# Homo sapiens KLF2, Krueppel-like factor 2 [Q9Y5W3]

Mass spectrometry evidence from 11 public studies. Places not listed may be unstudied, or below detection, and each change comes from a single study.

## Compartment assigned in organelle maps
nucleus [NCI-H1975 cells]

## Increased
human HCT116 cells with auxin-inducible degron-tagged UPF1; auxin-induced UPF1 depletion (12 h) vs DMSO: 1.9-fold (n=3)
human HCT116 cells with auxin-inducible degron-tagged UPF1; auxin-induced UPF1 depletion (15 h) vs DMSO: 2.6-fold (n=5)
human HCT116 cells with auxin-inducible degron-tagged UPF1; auxin-induced UPF1 depletion (18 h) vs DMSO: 2.6-fold (n=5)
human HCT116 cells with auxin-inducible degron-tagged UPF1; auxin-induced UPF1 depletion (24 h) vs DMSO: 2.1-fold (n=4)
human IMR90 lung fibroblasts; 8 uM Bortezomib (4 h) vs untreated, proliferative cells: 9.8-fold (n=4)
human IMR90 lung fibroblasts; 8 uM Bortezomib (4 h) vs untreated, senescent cells: 6.7-fold (n=4)
human PaTu-8902 pancreatic cancer cells; 500 nM brequinar (7 days) vs DMSO: 1.6-fold (n=3)

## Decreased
human ALL-SIL T-cell acute lymphoblastic leukemia cells; triciribine (6 h) vs DMSO (6 h): 1.5-fold (n=4)
human HT-1080 fibrosarcoma cells; elesclomol with CuCl2 vs vehicle (DMSO): 1.6-fold (n=3)

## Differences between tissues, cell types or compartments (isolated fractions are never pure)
Homo sapiens CD4+ T cells; nucleus vs cytosol, resting cells: 8.7-fold higher (n=3)

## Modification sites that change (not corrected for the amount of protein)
S248 phosphorylation (Q9Y5W3): human HCT116 cells; Salmonella infection (2 h) vs uninfected: 1.8-fold higher (n=3)
S248 phosphorylation (Q9Y5W3): human HCT116 cells; Salmonella infection for 2 h vs 30 min: 1.9-fold higher (n=3)
S248 phosphorylation (Q9Y5W3): human RPE-1 retinal pigment epithelial cells; kinase-dead DYRK1A(K188R)-SFB vs wild-type DYRK1A-SFB overexpression: 1.6-fold higher (n=4)
T244 phosphorylation (Q9Y5W3): human HCT116 cells; Salmonella infection (2 h) vs uninfected: 2.1-fold higher (n=3)
T244 phosphorylation (Q9Y5W3): human HCT116 cells; Salmonella infection for 2 h vs 30 min: 1.7-fold higher (n=3)
T244 phosphorylation (Q9Y5W3): human RPE-1 retinal pigment epithelial cells; DYRK1A(WT)-SFB overexpression vs parental: 1.4-fold lower (n=4)
T244 phosphorylation (Q9Y5W3): human RPE-1 retinal pigment epithelial cells; kinase-dead DYRK1A(K188R)-SFB vs wild-type DYRK1A-SFB overexpression: 1.5-fold higher (n=4)
T244 and/or S248 phosphorylation (Q9Y5W3): human OVCAR-8 ovarian cancer cells; brigatinib (2.5 µM, 24 h) vs untreated: 3.2-fold lower (n=3)
T244 and/or S248 phosphorylation (Q9Y5W3): human retinal pigment epithelial cells; USP7 inhibitor (2 h) vs untreated: 2.7-fold higher (n=3)
T244 and/or S248 phosphorylation (Q9Y5W3): human retinal pigment epithelial cells; USP7 inhibitor (4 h) vs untreated: 4.1-fold higher (n=2)
T244 and/or S248 phosphorylation (Q9Y5W3): human retinal pigment epithelial cells; okadaic acid vs untreated: 2.1-fold higher (n=3)